Leprotl1, Leptin receptor overlapping transcript-like 1, Mus musculus

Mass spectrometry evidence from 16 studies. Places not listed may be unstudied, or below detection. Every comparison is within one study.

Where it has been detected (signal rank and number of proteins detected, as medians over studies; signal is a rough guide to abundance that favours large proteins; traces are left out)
CD8+ T cells [no. 3900 of 7100 (2 studies, 3200 to 4700)]
retina [no. 3900 of 6100 (1 study)]
primary neurons [no. 4800 of 9200 (1 study)]
dorsal root ganglion [no. 5300 of 8800 (2 studies, 5000 to 5500)]
embryonic fibroblasts [no. 6100 of 9000 (1 study)]

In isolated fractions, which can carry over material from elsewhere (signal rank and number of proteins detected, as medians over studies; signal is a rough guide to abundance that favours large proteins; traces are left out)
testis, extracellular vesicles [no. 150 of 500 (1 study)]

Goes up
activated vs naive [primary B cells from mouse lymph nodes]: quantified only in Activated control (n=3)
LPS and IL-4 (24 h) vs naive [CD19+ B cells sorted from lymph nodes of adult C57BL/6 mice]: 1.7× (n=3)
anti-IgM (40 h) vs naive [B cells purified from lymph nodes of adult C57BL/6 mice]: 2.2× (n=3)
anti-IgM + anti-CD40 (40 h) vs naive [B cells purified from lymph nodes of adult C57BL/6 mice]: 1.9× (n=3)
anti-IgM + anti-CD40 + IL-4 (40 h) vs naive [B cells purified from lymph nodes of adult C57BL/6 mice]: 2.5× (n=3)
anti-IgM + IL-4 (40 h) vs naive [B cells purified from lymph nodes of adult C57BL/6 mice]: 2.3× (n=3)
CD3/CD28 activation for 48 h vs non-stimulated, empty vector [primary CD4+ T cells from mice transduced with an empty vector]: 1.8× (n=4)
C26 tumour-bearing cachexia vs PBS control, both vehicle-treated [liver of adult male CD2F1 mice]: 2.8× (n=4)
bafilomycin A1 vs mock [MutuDC dendritic cell line from mouse]: 2.1× (n=3)
4 weeks vs 1 week of age [spleen of C57BL/6J mice]: quantified only in 4 weeks (n=10)

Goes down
Usp30 knockout vs wild type, IL-2 maintained [in vitro activated cytotoxic T lymphocytes from mouse, maintained in IL-2]: 1.7× (n=4)
GCN2iB vs DMSO, in low arginine medium [mouse MBEC4 brain microvascular endothelial cells]: 1.6× (n=3)

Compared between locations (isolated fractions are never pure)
MoVes vs small EVs [extracellular vesicles from mouse 4T1 breast cancer cells]: 5.8× higher (n=3)
MoVes vs large EVs [extracellular vesicles from mouse 4T1 breast cancer cells]: 3.7× higher (n=3)